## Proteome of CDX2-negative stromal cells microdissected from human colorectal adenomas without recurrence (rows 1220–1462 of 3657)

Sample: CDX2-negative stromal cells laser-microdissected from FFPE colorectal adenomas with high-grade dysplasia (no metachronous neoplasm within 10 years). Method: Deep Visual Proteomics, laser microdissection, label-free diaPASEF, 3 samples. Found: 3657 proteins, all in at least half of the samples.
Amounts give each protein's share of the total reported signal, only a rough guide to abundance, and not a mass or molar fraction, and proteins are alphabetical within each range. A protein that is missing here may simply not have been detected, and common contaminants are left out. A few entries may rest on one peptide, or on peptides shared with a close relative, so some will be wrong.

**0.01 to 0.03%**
ABI3
ACIN1
ACOT9
ACTL6A
ADD3
ADRM1
AKR7A2
ALOX5AP
APOA2
ARHGEF1
ATAD3A
BANF1
BRK1
C1QBP
CBX3
CCAR1
CCDC51
CCT7
CD47
CD63
CD9
CEMIP2
CFH
CORO7
COX7A2
CTNND1
CTSB
CTSD
DDX46
DEFA1
DLAT
DNAJC3
DNM1L
DPM3
EIF3L
EIF5
EIPR1
ENO2
ERGIC1
ERO1A
ESD
FAM120A
FBN2
FKBP9
FTH1
GALK1
GALNT2
GARS1
GMPS
GNA13
GNB2
GPD1L
GPD2
HDHD5
HMGB2
HNRNPAB
HSD17B8
HSPA4
IARS2
IDH3G
IGKV2-28
IGKV3D-20
IQGAP2
ISG20
JUP
LAD1
LHPP
LNPK
LRBA
LRP1
LYPLAL1
MAOA
MAPK13
MCAM
MCM5
MECP2
MMP14
MRPL1
MRPL58
MYG1
MYOF
NCEH1
NDUFA9
NDUFB11
NIT2
NPTN
NSFL1C
NUP210
OGA
PAK1
PDCD5
PFDN2
PGK2
PICALM
PRAF2
PRKAA1
PRMT5
PSAP
PSMB10
PSMB3
PSMB7
PSMD3
PYCARD
QKI
RANGAP1
RNF213
RPS24
RRAS
SAMM50
SART3
SDHB
SEC61A1
SEPTIN1
SLC25A1
SLC25A12
SNRPD1
SNX12
SNX3
SNX5
SORD
SRP68
SRSF6
SSBP1
STMN1
TANK
TCERG1
TECR
TFG
TMEM33
TMEM43
TNXB
TOR4A
TSPO
TXNDC17
UBE2D3
UBE2G2
UBE2I
UBQLN1
UBR5
UQCRC2
USP14
WARS1
WAS
WASF2
WDR77
XPO7
XRN2
YARS1
YBX1
YIF1B

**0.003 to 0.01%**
ADH1B
AGRN
APOBR
ASCC3
ATP13A1
ATXN2L
BAG6
CARS1
CAVIN1
CD3E
CELF2
CIRBP
CPSF6
CPT1A
CYP2S1
DAZAP1
DCTN1
DIABLO
EDF1
EMC1
FAH
FARSB
GLB1
GNAS
GPNMB
GRPEL1
GTF2I
H2AC21
HNRNPUL1
IPO4
ITGB7
KIF13B
LAMB2
LAMTOR1
LONP1
MATR3
MCM3
MOB1A
MRPL2
MRPL50
NDUFA10
NDUFS3
NNT
NSUN2
NUCB1
OLA1
PAK2
PCCB
PCNA
PDXP
PIWIL3
PKP3
PPP2R2A
PRKACA
PSMC2
PSMD4
PTPN1
RAB2A
RABL6
RBM12
RCC2
RPS6KA3
RSU1
SAFB
SCO1
SDC1
SEC23A
SEC24A
SF3A3
SH3GL1
SH3GLB1
SIAE
SLC1A5
SLC4A1
SLC4A2
SMARCC2
SNRPGP15
SNX27
SRP14
SRP9
STXBP2
TNKS1BP1
TNPO1
TOLLIP
TOP1
TPR
TRA2A
TRIM25
TXNDC12
TXNRD1
USP47
VPS36
YES1